Title: Metal resistance protein YCF1 (YCF1), Saccharomyces cerevisiae [P39109]

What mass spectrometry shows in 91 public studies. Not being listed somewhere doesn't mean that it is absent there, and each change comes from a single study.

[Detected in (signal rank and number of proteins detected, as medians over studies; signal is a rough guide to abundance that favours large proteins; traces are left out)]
  cultured cells [no. 980 of 3200 (73 studies, middle half 680 to 1400)]
  colonies [no. 1300 of 2500 (1 study)]
  meiotic cells [no. 1400 of 2600 (1 study)]

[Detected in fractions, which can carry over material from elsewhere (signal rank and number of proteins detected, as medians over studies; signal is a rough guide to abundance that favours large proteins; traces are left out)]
  cultured cells, vacuolar membrane [no. 4 of 2600 (1 study)]
  cultured cells, vacuoles [no. 29 of 1600 (4 studies, 13 to 50)]
  cultured cells, ER membranes, Elo3 immunoisolation [no. 42 of 2100 (1 study)]
  cultured cells, carbonate-washed membranes [no. 72 of 2900 (1 study)]
  cultured cells, crude membranes [no. 240 of 3500 (1 study)]
  cultured cells, 6,000 g pellet [no. 320 of 4000 (1 study)]
  cultured cells, nucleus [no. 380 of 3400 (1 study)]
  cultured cells, ribosomes [no. 290 of 1900 (1 study)]
  cultured cells, insoluble fraction [no. 370 of 3000 (2 studies, 300 to 440)]
  cultured cells, 12,000 g pellet [no. 500 of 3600 (1 study)]
  cultured cells, ER membranes, Rtn1 immunoisolation [no. 390 of 1600 (1 study)]
  cultured cells, 3,000 g pellet [no. 630 of 3900 (1 study)]
  cultured cells, mitochondria [no. 680 of 3000 (3 studies, 390 to 900)]
  cultured cells, 1,000 g pellet [no. 780 of 3900 (1 study)]
  cultured cells, chromatin [no. 840 of 4300 (2 studies, 690 to 1000)]
  cultured cells, 24,000 g pellet [no. 1000 of 3400 (1 study)]

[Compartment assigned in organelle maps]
  vacuole [yeast cells]

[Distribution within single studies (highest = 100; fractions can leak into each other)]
  fractions of cultured cells: carbonate-washed membranes 100, ER membranes, Rtn1 immunoisolation 59, crude membranes 47, whole 16
  fractions of cultured cells: 6,000 g pellet 100, 3,000 g pellet 50, 12,000 g pellet 45, 1,000 g pellet 36, down to 78,000 g pellet 1

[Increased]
  soluble fraction of Saccharomyces cerevisiae cultures | 42 °C for 30 min then recovery at 25 °C vs 25 °C | 4.3x (n=3)
  Saccharomyces cerevisiae chemostat cultures at dilution rate 0.2 per hour | nitrogen limitation (C/N 30) vs carbon limitation | 1.6x (n=2)
  Saccharomyces cerevisiae chemostat cultures at dilution rate 0.2 per hour | nitrogen limitation (C/N 50) vs carbon limitation | 1.5x (n=2)

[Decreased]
  Saccharomyces cerevisiae cells | 42 °C for 60 min vs 25 °C, Hsf1-depleted Msn2/4-deleted cells | 2.2x (n=3)
  clarified lysate of Saccharomyces cerevisiae BY4742 cells from log-phase culture | desiccated and rehydrated soluble fraction vs total lysate | 3.4x (n=3)

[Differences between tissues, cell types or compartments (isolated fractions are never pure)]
  Saccharomyces cerevisiae cells expressing Elo3 bait grown in SCD complete medium | Elo3-isolated ER membranes vs whole cell lysate | 16x higher (n=3)
  Saccharomyces cerevisiae cells expressing Rtn1 bait grown in SCD complete medium | Rtn1-isolated ER membranes vs whole cell lysate | 14x higher (n=3)

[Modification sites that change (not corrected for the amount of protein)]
  S251 phosphorylation (P39109): Saccharomyces cerevisiae cells grown in SD medium | 8 days of starvation vs exponential growth, both untreated | 2.4x higher (n=3)
  S251 phosphorylation (P39109): Saccharomyces cerevisiae cells grown in SD medium | heat shock vs exponential growth, both untreated | 2.5x higher (n=3)
  S863 phosphorylation (P39109): Saccharomyces cerevisiae cells grown in synthetic dextrose complete medium | rapamycin for 1 h vs untreated, in npr1 deletion cells | 2.4x lower (n=3)
  S869 phosphorylation (P39109): Saccharomyces cerevisiae cells grown in SD medium | 8 days of starvation vs exponential growth, both untreated | 8.1x higher (n=3)
  S869 phosphorylation (P39109): Saccharomyces cerevisiae BY4741 cells | starvation vs exponential growth | 3.5x higher (n=2)
  S873 phosphorylation (P39109): Saccharomyces cerevisiae BY4741 cells | starvation vs exponential growth | 1.7x higher (n=2)
  S878 phosphorylation (P39109): Saccharomyces cerevisiae BY4741 cells | starvation vs exponential growth | 2.8x higher (n=2)
  S903 phosphorylation (P39109): Saccharomyces cerevisiae cells grown in SD medium | 8 days of starvation vs exponential growth, both untreated | 16x higher (n=3)
  S908 phosphorylation (P39109): Saccharomyces cerevisiae cells grown in synthetic dextrose complete medium | rapamycin for 1 h vs untreated, in npr1 deletion cells | 2.4x lower (n=3)
  S908 phosphorylation (P39109): Saccharomyces cerevisiae cells grown in SD medium | 8 days of starvation vs exponential growth, both untreated | 2.5x higher (n=3)
  S908 phosphorylation (P39109): Saccharomyces cerevisiae wild-type cells grown in synthetic dextrose complete medium | nitrogen starvation vs exponential growth, wild type | 3.8x lower (n=6)
  T911 phosphorylation (P39109): Saccharomyces cerevisiae cells grown in synthetic dextrose complete medium | rapamycin for 1 h vs untreated, in npr1 deletion cells | 2.7x lower (n=3)
  T911 phosphorylation (P39109): Saccharomyces cerevisiae wild-type cells grown in synthetic dextrose complete medium | nitrogen starvation vs exponential growth, wild type | 1.5x lower (n=6)